## SMPX, Small muscular protein in Homo sapiens

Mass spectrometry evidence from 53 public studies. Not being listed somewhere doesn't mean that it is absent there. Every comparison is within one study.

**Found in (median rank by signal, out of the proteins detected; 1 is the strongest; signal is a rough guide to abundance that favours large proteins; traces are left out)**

* type 1 skeletal muscle fibers; rank 100 of 1900 (1 study)
* cardiac microtissue; rank 300 of 3300 (1 study)
* type 2 skeletal muscle fibers; rank 240 of 1900 (1 study)
* left ventricle; rank 470 of 5000 (5 studies, 330 to 1800)
* left atrium; rank 660 of 5300 (1 study)
* skeletal muscle fibers; rank 460 of 2300 (4 studies, 280 to 690)
* skeletal muscle; rank 510 of 2100 (14 studies, middle half 440 to 720)
* heart left ventricle; rank 730 of 4300 (4 studies, 210 to 960)
* cardiac organoids; rank 810 of 5200 (2 studies, 280 to 1300)
* right atrium; rank 900 of 5200 (2 studies, 700 to 1100)
* muscle-tendon tissue; rank 750 of 3000 (1 study)
* heart; rank 940 of 4300 (2 studies, 890 to 1000)
* interventricular septum; rank 1100 of 5400 (1 study)
* soleus muscle; rank 1300 of 4700 (2 studies, 450 to 2200)
* iPSC-derived cardiomyocytes; rank 1300 of 3300 (5 studies, 520 to 1600)
* right atrial appendage; rank 1800 of 3900 (1 study)
* intestine; rank 1400 of 2200 (1 study)
* right ventricle myocardium; rank 1600 of 2600 (1 study)
* left ventricle myocardium; rank 1700 of 2700 (2 studies, 1600 to 1800)
* myocardium; rank 3100 of 6000 (1 study)
* stem cell-derived cardiomyocyte aggregates; rank 2500 of 4000 (1 study)
* iPSC-derived cardiac cells; rank 4700 of 6800 (1 study)

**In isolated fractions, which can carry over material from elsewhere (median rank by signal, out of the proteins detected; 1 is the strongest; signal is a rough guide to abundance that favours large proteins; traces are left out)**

* skeletal muscle, mitochondria-enriched fraction; rank 220 of 1100 (1 study)

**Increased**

* doxycycline-induced EWSR1-FLI1 knockdown vs untreated, in human CHLA-10 Ewing sarcoma cells with doxycycline-inducible EWSR1-FLI1 shRNA: 27x (n=3)
* testosterone, follistatin and myokine cocktail combined vs untreated, in human embryonic stem cell-derived skeletal muscle myotubes (GENEA016 line) differentiated in culture: 2x (n=3)
* follistatin vs untreated, in human embryonic stem cell-derived skeletal muscle myotubes (GENEA016 line) differentiated in culture: 2x (n=3)
* day 60 vs day 5 of maturation, wild type, in human iPSC-derived cardiomyocytes: 66x (n=3)
* differentiation day 2 (48 h) vs proliferating myoblasts (day -1), in immortalized human KM155C25 skeletal muscle satellite cells: 1.7x (n=3)
* differentiation day 3 (72 h) vs proliferating myoblasts (day -1), in immortalized human KM155C25 skeletal muscle satellite cells: 4.1x (n=3)
* differentiation day 4 (96 h) vs proliferating myoblasts (day -1), in immortalized human KM155C25 skeletal muscle satellite cells: 5.4x (n=3)

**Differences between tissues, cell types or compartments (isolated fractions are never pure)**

* fast-twitch vs slow-twitch fibers, before training, in Homo sapiens skeletal muscle fibers: 1.6x lower (n=5)
* type 2 vs type 1 fibres, before training, in Homo sapiens: 2.9x lower (n=4)